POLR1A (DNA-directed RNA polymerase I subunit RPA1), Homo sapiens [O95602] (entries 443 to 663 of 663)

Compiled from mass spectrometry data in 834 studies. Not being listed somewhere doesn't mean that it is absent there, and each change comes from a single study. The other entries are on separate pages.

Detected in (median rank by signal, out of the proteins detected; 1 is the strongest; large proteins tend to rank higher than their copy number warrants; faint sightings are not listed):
• iPSC-derived microglia — #3500 of 6700 (2 studies, 2900 to 4100)
• peripheral blood mononuclear cells — #3200 of 5500 (2 studies, 2700 to 3700)
• head and neck squamous cell carcinoma tumor — #4100 of 9200 (1 study)
• skin tumor — #3500 of 6500 (1 study)
• OVSAHO cells — #3100 of 5000 (1 study)
• SNU-387 cells — #3500 of 6300 (2 studies, 2600 to 4300)
• lung tumor — #3300 of 5900 (2 studies, 3000 to 3700)
• dermal lymphatic endothelial cells — #3000 of 4600 (1 study)
• MRC-5 cells (Homo sapiens with Simian adenovirus Y25 with Severe acute respiratory syndrome coronavirus 2) — #3400 of 5900 (1 study)
• endothelial colony forming cells — #4000 of 8300 (1 study)
• PNT1A cells — #3300 of 5300 (1 study)
• colorectal tumor — #4000 of 8000 (2 studies)
• LX-2 cells — #3900 of 7300 (2 studies, 3400 to 4400)
• ES-2 cells — #3200 of 4800 (1 study)
• SK-N-BE(2)-C cells — #3100 of 4700 (1 study)
• MRC-5 cells — #3500 of 5900 (1 study)
• proximal tubular epithelial cells — #3700 of 6400 (1 study)
• skin — #3300 of 5000 (2 studies, 3100 to 3400)
• DKFZ-BT66 cells — #3500 of 5700 (1 study)
• dermal fibroblasts — #3600 of 5900 (3 studies, 2300 to 4700)
• adrenal gland — #3900 of 6900 (2 studies, 3600 to 4100)
• IMR-90 cells — #4000 of 7500 (1 study)
• cerebral organoids — #4100 of 7500 (3 studies, 2600 to 5000)
• liver metastasis — #4000 of 7000 (1 study)
• pancreas — #3800 of 6200 (1 study)
• hepatic stellate cells — #3900 of 6400 (1 study)
• CD4+CCR6+ T cells — #3400 of 5000 (1 study)
• luminal progenitor cells — #3700 of 5800 (1 study)
• organotypic epidermis — #4000 of 6700 (1 study)
• white matter — #4200 of 6900 (1 study)
• memory T cells — #3800 of 5500 (1 study)
• liver — #4400 of 7500 (2 studies, 3500 to 5300)
• pancreatic tumor — #4700 of 8200 (2 studies, 4300 to 5000)
• AC16 cells — #4200 of 6500 (2 studies, 3800 to 4500)
• cultured adipocytes — #4000 of 6000 (1 study)
• medulloblastoma — #4600 of 7700 (2 studies, 4300 to 4900)
• pancreatic islets — #4400 of 6900 (1 study)
• kidney cortex — #4300 of 6200 (1 study)
• medulloblastoma tumor — #5000 of 8300 (1 study)
• transplanted colon organoids — #4500 of 6700 (1 study)
• exocrine pancreas — #4700 of 6700 (1 study)
• iPSC-derived retinal pigment epithelium — #5200 of 7600 (1 study)

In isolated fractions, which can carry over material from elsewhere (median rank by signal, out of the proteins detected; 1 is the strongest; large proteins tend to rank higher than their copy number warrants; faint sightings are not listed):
• HEK293 cells, chromatin — #160 of 4500 (1 study)
• HAP1 cells, mitochondria — #150 of 2700 (1 study)
• Huh7 cells, nucleus — #300 of 4200 (1 study)
• HAP1 cells, nucleus — #230 of 2400 (1 study)
• KBM-7 cells, chromatin — #280 of 3200 (1 study)
• PC-3 cells, membranes — #360 of 4600 (1 study)
• fibroblasts, nucleus (Homo sapiens with Murine respirovirus) — #440 of 6600 (1 study)
• RPE1 cells, chromatin — #370 of 4600 (1 study)
• fibroblasts, nucleus — #470 of 6600 (1 study)
• HCT116 cells, nucleus — #380 of 3500 (2 studies, 350 to 410)
• HEK293 cells, Sarkosyl-soluble fraction — #430 of 3300 (1 study)
• REH cells, nucleus — #400 of 1400 (1 study)
• T47D cells, mitochondria — #510 of 2100 (1 study)
• HEK293T cells, microsomes — #900 of 6400 (1 study)
• HEK293T cells, FUS droplets — #560 of 2400 (1 study)
• metastatic melanoma tissue, extracellular vesicles — #910 of 6000 (1 study)
• Jurkat cells, nucleus — #520 of 1900 (1 study)
• MCF-12F cells, mitochondria — #560 of 2100 (1 study)
• MDA-MB-231 cells, mitochondria — #580 of 2100 (1 study)
• K562 cells, NP-40-soluble fraction — #1000 of 5400 (1 study)
• foreskin fibroblasts, nucleus — #1100 of 4500 (1 study)
• HEK293 cells, nucleoplasm — #1000 of 4000 (1 study)
• Jurkat cells, extracellular vesicles — #1000 of 3600 (1 study)
• HEK293F cells, nucleus — #1200 of 5100 (1 study)
• naive pluripotent stem cells, chromatin — #1500 of 5600 (1 study)
• fibroblasts, organelles — #1800 of 6700 (1 study)
• glioblastoma cells, mitochondria-associated membranes — #1900 of 7500 (1 study)

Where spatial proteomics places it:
• nucleus — U2OS cells, NCI-H1568 cells, NCI-H1975 cells, Flp-In 293 cells, iNeurons, CFBE41o- cells

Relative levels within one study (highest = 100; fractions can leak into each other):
• biliary tract cancer cell lines 100, skin cancer cell lines 73, esophagus cancer cell lines 65, pleura cancer cell lines 64, down to urinary tract cancer cells 46
• SK-BR-3 cells 100, HCC1937 cells 85, HCC1954 cells 80, BT-549 cells 78, down to HCC70 cells 57
• liver sinusoidal endothelial cells 100, hepatic stellate cells 31, Kupffer cells 20, hepatocytes 7
• induced pluripotent stem cells 100, embryoid bodies 71, foreskin fibroblasts 50
• HL-60 cells 100, KG-1 cells 85, OCI-AML3 cells 75, ME-1 cells 74, down to MV4-11 cells 48
• SK-MEL-3 cells 100, G-361 cells 97, SK-MEL-1 cells 93, SH-4 cells 73, down to A375 cells 46
• KYSE-270 cells 100, SU.86.86 cells 61, TT cells 50, COR-L24 cells 30
• SK-N-AS cells 100, HEK293T cells 86, CAL-33 cells 71, Jurkat cells 47
• HEK293T cells 100, HCT116 cells 84, U2OS cells 82, RPE1 cells 52
• HuH-6 cells 100, HepG2 cells 83, PH5CH hepatocytes 82, HuH-1 cells 77, down to SNU-387 cells 41
• SK-MEL-2 cells 100, BLM cells 99, SK-MEL-147 cells 88, Jurkat cells 74, down to MCF7 cells 39
• PANC-1 cells 100, MIA PaCa-2 cells 31, HPAC cells 27, SW1990 cells 24, down to Panc 10.05 cells 22
• Huh-6 cells 100, PH5CH-LTm cells 85, HepG2 cells 82, PH5CH cells 81, down to SNU-387 cells 40
• fractions of MDA-MB-231 cells: small extracellular vesicles 100, large extracellular vesicles 40, blebbisomes 34, motile vesicles 26

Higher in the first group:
• 4 Gy ionizing radiation vs unirradiated, both PRDX6 knockdown [human A549 lung carcinoma cells]: 2x (n=3)
• EBV infection (2 days) vs uninfected [primary B cells isolated from human peripheral blood and cultured]: 1.8x (n=3)
• EBV infection (4 days) vs uninfected [primary B cells isolated from human peripheral blood and cultured]: 1.8x (n=3)
• EBV infection (7 days) vs uninfected [primary B cells isolated from human peripheral blood and cultured]: 1.6x (n=3)
• EBV infection (14 days) vs uninfected [primary B cells isolated from human peripheral blood and cultured]: 1.4x (n=3)
• paraquat (100 µM, 24 h) vs untreated [primary human brain microvascular endothelial cells]: 16x (n=3)
• TNFa-mix vs untreated [human Caco-2 cells]: 1.8x (n=6)
• colorectal cancer tumor vs adjacent normal tissue [colon tissue from colorectal cancer patients]: 3.8x (n=45)
• MG132 vs DMSO in cysteine-free medium [human HEK293T cells]: 1.9x (n=4)
• HCMV infection (72 h) vs mock, in wild-type cells [human HFF-1 foreskin fibroblasts]: 1.5x (n=4)
• HCMV infection (72 h) vs mock, in ZAP knockout cells [human HFF-1 foreskin fibroblasts]: 1.6x (n=4)
• iPSC 201B7 vs parental dermal fibroblasts [human induced pluripotent stem cells 201B7 vs human dermal fibroblasts HDF1388 in culture]: 2.1x (n=3)
• passage 0 vs day 17 of differentiation [human induced pluripotent stem cells differentiated into keratinocytes in culture]: 1.6x (n=5)
• stimulation (anti-CD3/CD28, IL-12, IL-18, 18 h) vs IL-2 only [IL-2 expanded human MAIT cells isolated from blood and cultured]: 1.6x (n=4)
• signet ring carcinoma cells vs non-cancerous epithelial cells [laser-microdissected cells from formalin-fixed prostate tissue of a patient with signet ring cell carcinoma]: 1.6x (n=3)
• 12 h after enzymatic dissociation vs undissociated monolayer [human induced pluripotent stem cell-derived retinal pigment epithelium monolayers]: 1.3x (n=3)
• 48 h after enzymatic dissociation vs undissociated monolayer [human induced pluripotent stem cell-derived retinal pigment epithelium monolayers]: 1.3x (n=3)

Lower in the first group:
• A922500 (DGAT1 inhibitor, 72 h) vs untreated [human A375 melanoma cells]: 1.6x (n=3)
• differentiated cells vs stem cells [differentiated epithelial cells of human colon organoids grown in vitro vs stem cells of human colon organoids grown in vitro]: 1.6x (n=3)
• 14 days of differentiation (PBS) vs undifferentiated [human neural stem cells differentiated in culture for 14 days vs human neural stem cells in culture]: 2x (n=3)
• embryoid bodies vs iPSCs [embryoid bodies differentiated from human hi12 iPSCs vs human hi12 induced pluripotent stem cells]: 1.4x (n=3)
• embryoid body differentiation vs undifferentiated stem cells [embryoid bodies differentiated from human H9 embryonic stem cells vs human H9 embryonic stem cells]: 1.3x (n=3)
• embryoid body differentiation vs undifferentiated stem cells [embryoid bodies differentiated from human HS980 embryonic stem cells vs human HS980 embryonic stem cells]: 1.5x (n=3)
• Q-VD-OPh vs DMSO vehicle [normal human epidermal keratinocytes cultured from neonatal foreskin]: quantified only in DMSO vehicle (n=3)
• YRDC knockdown vs control knockdown, both in high threonine medium [human GSC456 glioblastoma stem cells]: 1.9x (n=4)
• 20 µM berberine vs DMSO control [human HCT116 colon cancer cells]: quantified only in control (n=3, technical repeats)
• CSC-enriched spheroids in serum-free 3D culture vs adherent parental cells in serum-containing medium [human HCT116 colorectal cancer cells]: 2.5x (n=3)
• MRPS31 knockout vs wild type [human HEK293 cells]: 2.1x (n=4)
• chronic heat stress 39 °C for 4 days vs 37 °C, Hsp90β knockout [human HEK293T cells]: 1.6x (n=3)
• 14 days on 2D polystyrene vs day 0 [CD34-positive hematopoietic stem cells from mobilized peripheral blood of healthy donors, expanded in vitro]: 1.5x (n=4)
• 14 days on 3D PDMS scaffolds vs day 0 [CD34-positive hematopoietic stem cells from mobilized peripheral blood of healthy donors, expanded in vitro]: 1.6x (n=4)
• sodium butyrate (0.5 mM, 5 days) vs undifferentiated [human HL-60 clone 15 cells]: 1.6x (n=4)
• Torin2 (24 h) vs DMSO [human HMC3 microglial cells]: 1.6x (n=3)
• miR-940 overexpression vs control pre-miR transfection [human HT-1080 fibrosarcoma cells]: 3.6x (n=4)
• ionizing radiation-induced senescence vs proliferating cells [human hTERT RPE-1 retinal pigment epithelial cells]: 1.6x (n=4)
• Zika virus infection vs mock, in empty-vector control cells [human Huh7.5 hepatoma cells transduced with lentivirus]: 3.8x (n=4)
• induced hepatocytes vs iPSCs, both control [induced hepatocytes differentiated from human iPSCs in culture vs human induced pluripotent stem cells]: 2.8x (n=5)
• Ngn2-induced neurons (18 days) vs hiPSCs [human hiPSC-derived Ngn2-induced neurons vs human hiPSCs]: 1.9x (n=2)
• day 1 vs day 0 of neuronal differentiation [H9 human embryonic stem cells differentiating into induced neurons by NGN2 induction]: 2x (n=2)
• day 2 vs day 0 of neuronal differentiation [H9 human embryonic stem cells differentiating into induced neurons by NGN2 induction]: 2.5x (n=2)
• day 4 vs day 0 of neuronal differentiation [H9 human embryonic stem cells differentiating into induced neurons by NGN2 induction]: 2x (n=2)
• day 6 vs day 0 of neuronal differentiation [H9 human embryonic stem cells differentiating into induced neurons by NGN2 induction]: 2.2x (n=2); this study has 3 more such comparisons
• day 40 neurons vs undifferentiated iPSCs [human iPSC-derived NGN2-induced glial-free excitatory neurons (igNeurons) differentiated from iPSCs]: quantified only in iPSC day 0 (n=3)
• day 7 of neuronal induction vs undifferentiated iPSCs [human iPSC-derived cells carrying doxycycline-inducible NGN2, cultured feeder-free]: 2.9x (n=3)
• day 14 of neuronal induction vs undifferentiated iPSCs [human iPSC-derived cells carrying doxycycline-inducible NGN2, cultured feeder-free]: 2.5x (n=3)
• day 60 vs day 5 of maturation, wild type [human iPSC-derived cardiomyocytes]: 1.9x (n=3)
• iPSC-derived endothelial cells (day 21) vs undifferentiated iPSCs [human iPSC-derived endothelial cells vs human induced pluripotent stem cells]: 2.7x (n=3)
• day 17 of differentiation vs day 0 [human induced pluripotent stem cells differentiated into keratinocytes in culture]: 2.8x (n=5)
• day 3 of neuronal differentiation vs undifferentiated iPSCs [human KOLF2.1J iPSCs differentiated into neurons in culture]: 1.5x (n=5)
• day 7 of neuronal differentiation vs undifferentiated iPSCs [human KOLF2.1J iPSCs differentiated into neurons in culture]: 2.2x (n=5)
• day 10 of neuronal differentiation vs undifferentiated iPSCs [human KOLF2.1J iPSCs differentiated into neurons in culture]: 3.1x (n=5)
• day 14 of neuronal differentiation vs undifferentiated iPSCs [human KOLF2.1J iPSCs differentiated into neurons in culture]: 3.4x (n=5); this study has 2 more such comparisons
• day 21 of differentiation vs day 0 iPSCs [human Ff-I01 iPSCs differentiated into hepatocyte-like cells in 2D culture]: 1.7x (n=3)
• apical-out suspension culture vs Matrigel culture, both in differentiation medium for 6 days [human jejunal enteroids derived from adult stem cells]: 2.4x (n=4)
• PMA vs untreated, in SNORD127-inactivated cells [human K562 cells with SNORD127 gene inactivated]: 1.6x (n=3)
• PMA vs untreated, in SNORD91A-inactivated cells [human K562 cells with SNORD91A gene inactivated]: 1.5x (n=4)
• heat shock (0 h recovery) vs mock shock [NP-40-soluble proteins of human K562 cells]: 1.3x (n=3)
• 10 nM R1881 vs ethanol vehicle [human LNCaP cells grown in charcoal-stripped serum medium]: 2.2x (n=3)
• day 15 of differentiation vs day 0, wild type [human LUHMES cells differentiated towards neurons in culture]: 2.8x (n=3)
• TGF-β1 (10 days) vs untreated [human MCF10A cells]: 1.4x (n=2)
• tamoxifen-resistant (TAMR) vs parental, both serum-starved and unstimulated [human MCF7 breast cancer cells]: 1.8x (n=3)
• tamoxifen-resistant (TAMR) cells with 4-hydroxytamoxifen vs parental cells in normal medium [human MCF7 breast cancer cells]: 1.5x (n=3)
• palbociclib (7 days) vs DMSO, in serum-containing medium [human MDA-MB-231 breast cancer cells]: 1.5x (n=2)
• actinomycin D (18 h) vs untreated [human MDA-MB-231 breast cancer cells]: 1.7x (n=5)
• BMH-21 (18 h) vs untreated [human MDA-MB-231 breast cancer cells]: 3.4x (n=5)
• MDA-MB-231 triple-negative breast cancer cells vs non-tumorigenic MCF-10A cells [human MDA-MB-231 breast cancer cells vs human MCF-10A breast epithelial cells]: 4.9x (n=9)
• PMA vs untreated [human MO3.13 oligodendroglial cell line]: 1.5x (n=3)
• 5 uM brequinar (24 h) vs DMSO [human PaTu-8902 pancreatic cancer cells]: 1.6x (n=3)
• 500 nM brequinar (7 days) vs DMSO [human PaTu-8902 pancreatic cancer cells]: 1.4x (n=3)
• 5 uM brequinar (24 h) vs DMSO [human PaTu-8988T pancreatic cancer cells]: 1.5x (n=3)
• day 3 vs day 0 of neuronal induction, 2D culture [human ReNcell neural stem cells differentiated into neurons]: 2.1x (n=2)
• day 8 vs day 0 of neuronal induction, 2D culture [human ReNcell neural stem cells differentiated into neurons]: 2.2x (n=2)
• day 18 vs day 0 of neuronal induction, 2D culture [human ReNcell neural stem cells differentiated into neurons]: 2.1x (n=2)
• day 3 vs day 0 of neuronal induction, 3D culture [human ReNcell neural stem cells differentiated into neurons]: 1.7x (n=2); this study has 2 more such comparisons
• retinoic acid (7 days) vs vehicle [human SH-SY5Y neuroblastoma cells]: 1.7x (n=3)
• differentiated vs undifferentiated, wild type [human SH-SY5Y neuroblastoma cells]: 2x (n=3)
• FT671 vs DMSO, undifferentiated [human SH-SY5Y neuroblastoma cells]: 1.7x (n=3)
• retinoic acid then retinoic acid plus TPA in 3% FBS for 6 days vs undifferentiated [human SH-SY5Y neuroblastoma cells]: 1.7x (n=3)
• FB23-2 (8 µM, 24 h) vs DMSO [patient-derived SU-DIPGXIII diffuse midline glioma cells]: quantified only in DMSO control (n=3)
• hypoxia vs normoxia, both at pH 6.4 [human SW1222 colorectal cancer cells]: 1.8x (n=3)
• acidic pH 6.4 vs pH 7.4, both in hypoxia [human SW1222 colorectal cancer cells]: 1.6x (n=3)
• oxaliplatin vs untreated, both with OGT knockdown [human SW620 colorectal cancer cells]: 3.8x (n=3)
• aging vs control [human WI-38 fibroblast cells]: 1.9x

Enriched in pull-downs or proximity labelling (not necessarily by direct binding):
• GFP-USP11(C318S) pull-down vs GFP alone [anti-GFP pull-downs from human 293 cells]: quantified only in USP11 C318S (n=3)
• FLAG-SPSB1 pull-down vs empty vector pull-down [anti-FLAG pull-downs from human 293FT cells]: quantified only in SPSB1 bait (n=4)
• GFP-RPB1 pull-down vs blocked beads, UV-irradiated wild-type cells [GFP-Trap pull-downs from human cells expressing GFP-RPB1]: quantified only in WT UV (n=4)
• RAF1 catalytic domain-TurboID vs GFP-TurboID, both amino acid starved for 30 min [streptavidin pull-downs of biotinylated proteins from human cells with doxycycline-inducible TurboID fusions]: 2x (n=3)
• guanidine-extracted ECM-enriched fraction vs tissue lysis buffer soluble fraction [engineered vascular tissues (fibrin-based 3D hydrogels) from primary human aortic smooth muscle cells, deglycosylated]: 5.8x (n=7)
• PIH1D1 BioID vs EGFP BioID, with FBS [streptavidin pull-downs of BioID-labelled proteins from human Flp-In T-REx 293 cells]: 4.9x (n=3)
• PIH1D1 BioID vs EGFP BioID, starvation [streptavidin pull-downs of BioID-labelled proteins from human Flp-In T-REx 293 cells]: 9.6x (n=3)
• RPAP3 BioID vs EGFP BioID, with FBS [streptavidin pull-downs of BioID-labelled proteins from human Flp-In T-REx 293 cells]: 2.6x (n=3)
• RPAP3 BioID vs EGFP BioID, starvation [streptavidin pull-downs of BioID-labelled proteins from human Flp-In T-REx 293 cells]: 6.8x (n=3); this study has 2 more such comparisons
• RNA pol I (RP4194) immunoprecipitation vs normal IgG control [anti-RNA polymerase I (RP4194) immunoprecipitates from nucleoli of human HCT116 cells]: 270x (n=4)
• PP1alpha pull-down vs GFP alone [Strep-Tactin pull-downs from human HEK293 Flp-In T-REx cells stably expressing Strep-HA tagged bait proteins]: 3.4x (n=3)
• wild-type FUBI-eS30-StHA pull-down vs HASt-GFP pull-down [StrepTactin pull-downs from human HEK293 Flp-In T-REx cells]: quantified only in FUBI-eS30 WT (n=3)
• G73,74A FUBI-eS30-StHA pull-down vs HASt-GFP pull-down [StrepTactin pull-downs from human HEK293 Flp-In T-REx cells]: quantified only in G73,74A mutant (n=3)
• G74V FUBI-eS30-StHA pull-down vs HASt-GFP pull-down [StrepTactin pull-downs from human HEK293 Flp-In T-REx cells]: quantified only in G74V mutant (n=3)
• anti-SSBP1 antibody vs control IgG [antibody-guided proximity-labeling pull-downs from human HEK293T cells]: quantified only in SSBP1 antibody (n=3)
• StrepII-GIGYF2 pull-down vs mock transfection beads [StrepII pull-downs from human HEK293T cells]: 4.4x (n=3)
• StrepII-GIGYF2 pull-down from spliceostatin A-treated cells vs mock transfection beads [StrepII pull-downs from human HEK293T cells]: 3.5x (n=3)
• TurboID-FOXD1 pull-down vs TurboID alone [streptavidin pull-downs from human 293T cells expressing TurboID]: quantified only in FOXD1 bait (n=3)
• nucleosome pull-down vs empty beads [streptavidin-bead pull-downs from human HEK293T cell lysate]: 29x (n=3)
• chromatosome (unmodified H1.2) pull-down vs empty beads [streptavidin-bead pull-downs from human HEK293T cell lysate]: 8x (n=3)
• K1 anti-dsRNA antibody pull-down vs control, after RNase T1 treatment [anti-dsRNA antibody pull-downs from RNase T1-treated human HEK293T cell lysate]: 5.3x (n=4)
• POU5F1B-HA pull-down vs GFP control [anti-HA pull-downs from human HT29 colorectal cancer cells with doxycycline-induced transgene]: 2.6x (n=3)
• GFP-USP7 pull-down vs GFP alone [anti-GFP pull-downs from human K562 cells]: quantified only in GFP-USP7 (n=3)
• TurboID-TRIM52 pull-down vs TurboID-EGFP pull-down, both untreated [streptavidin pull-downs of biotinylated proteins from human RKO cells expressing TurboID-TRIM52 vs streptavidin pull-downs of biotinylated proteins from human RKO cells expressing TurboID-EGFP]: 63x (n=3)
• TurboID-TRIM52 pull-down vs TurboID-EGFP pull-down, both with epoxomicin [streptavidin pull-downs of biotinylated proteins from human RKO cells expressing TurboID-TRIM52 vs streptavidin pull-downs of biotinylated proteins from human RKO cells expressing TurboID-EGFP]: 2.8x (n=3)

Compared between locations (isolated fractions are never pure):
• CAF secretome vs colorectal cancer cell secretome [Homo sapiens culture medium]: 1.5x higher (n=9)
• nucleus vs cytosol, resting cells [Homo sapiens CD4+ T cells]: 7.4x higher (n=3)
• nucleus vs cytoplasm in mock-infected cells [Homo sapiens cultured cells]: 520x higher (n=4)
• cultured fibroblasts vs cultured keratinocytes [Homo sapiens]: 2x lower (n=5)
• supermeres vs extracellular vesicle pellet, 2D culture [conditioned medium of human DiFi colorectal cancer cells]: quantified only in EV pellet 2D (n=3)
• fibroblasts vs iPSCs [Homo sapiens]: 2x lower (n=3)
• foreskin fibroblasts vs H9 embryonic stem cells [Homo sapiens]: 1.5x lower (n=3)
• foreskin fibroblasts vs HS980 embryonic stem cells [Homo sapiens]: 1.5x lower (n=3)
• nuclear vs cytoplasmic fraction, mock-infected [Homo sapiens foreskin fibroblasts]: 14x higher (n=3)
• nuclear fraction vs cytoplasmic fraction [Homo sapiens HEK293F cells]: 3.9x higher (n=4)
• HT-29 cells vs iPSCs [Homo sapiens]: 1.4x lower (n=3)
• HUVECs vs iPSCs [Homo sapiens]: 2.2x lower (n=3)
• 30,000 g pellet vs 10,000 g pellet [extracellular vesicles from conditioned medium of human Jurkat cells]: 2.2x lower (n=3)
• liver sinusoidal endothelial cells vs hepatocytes [Homo sapiens]: 12x higher (n=3)
• MoVes vs small EVs [extracellular vesicles from human MDA-MB-231 breast cancer cells]: 3.6x lower (n=3)

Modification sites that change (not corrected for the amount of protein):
• K664 acetylation (O95602): MS-275 (3 µM, 24 h) vs untreated [human HAP1 cells]: 1.3x higher (n=3)
• S1489 phosphorylation (O95602): 30 min anti-IgM stimulation vs unstimulated, both with DMSO solvent [human BL-2 Burkitt lymphoma cells]: 1.6x lower (n=2)
• S1489 phosphorylation (O95602): vvDD-IL2 vaccinia virus infection vs mock [human PANC-1 pancreatic carcinoma cells]: 2.3x higher (n=4)
• S1695 phosphorylation (O95602): 30 min anti-IgM stimulation vs unstimulated, both with DMSO solvent [human BL-2 Burkitt lymphoma cells]: 2.5x higher (n=2)
• T357 phosphorylation (O95602): RICTOR shRNA vs scrambled shRNA, both not irradiated [human ACHN kidney cancer cells with RICTOR shRNA vs human ACHN kidney cancer cells with scrambled shRNA]: 5x higher (n=4)
• T357 phosphorylation (O95602): 30 min anti-IgM stimulation vs unstimulated, both with DMSO solvent [human BL-2 Burkitt lymphoma cells]: 1.8x higher (n=2)
• T357 phosphorylation (O95602): Salmonella infection (30 min) vs uninfected [human HCT116 cells]: 3x higher (n=3)
• T357 phosphorylation (O95602): Salmonella infection (2 h) vs uninfected [human HCT116 cells]: 3.8x higher (n=3)
• T357 phosphorylation (O95602): cisplatin for 24 h vs untreated, V5-CT45 cells [human OVCAR5 ovarian cancer cells]: 1.9x higher (n=4)
• T357 phosphorylation (O95602): USP7 inhibitor (2 h) vs untreated [human retinal pigment epithelial cells]: 2.4x higher (n=3)
• T357 phosphorylation (O95602): USP7 inhibitor (4 h) vs untreated [human retinal pigment epithelial cells]: 2.8x higher (n=2)
• T357 phosphorylation (O95602): okadaic acid vs untreated [human retinal pigment epithelial cells]: 2.4x higher (n=3)
• T359 phosphorylation (O95602): Salmonella infection for 2 h vs 30 min [human HCT116 cells]: 1.7x lower (n=3)
• T359 phosphorylation (O95602): cisplatin for 24 h vs untreated, V5-CT45 cells [human OVCAR5 ovarian cancer cells]: 1.7x higher (n=4)